## LOC103628960, Peroxidase, Zea mays [A0A1D6LE55]

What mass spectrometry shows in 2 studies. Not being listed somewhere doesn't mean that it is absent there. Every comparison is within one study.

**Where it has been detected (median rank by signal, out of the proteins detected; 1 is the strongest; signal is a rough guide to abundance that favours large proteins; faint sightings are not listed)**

root — no. 960 of 5200 (1 study)
leaf — no. 630 of 1700 (1 study)

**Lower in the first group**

water stress vs well-watered — leaves of drought-sensitive popcorn inbred line L61 (Zea mays var. everta) — 2.5× (n=3)